Xenopus tropicalis atp6v1a – H(+)-transporting two-sector ATPase [Q68F94]

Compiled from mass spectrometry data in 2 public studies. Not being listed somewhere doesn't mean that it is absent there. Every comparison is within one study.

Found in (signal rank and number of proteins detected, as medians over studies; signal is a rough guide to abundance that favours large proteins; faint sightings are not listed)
embryo  rank 130 of 1900 (1 study)
toe tip  rank 730 of 2300 (1 study)
back skin  rank 710 of 2100 (1 study)
toe tip with claw  rank 830 of 2100 (1 study)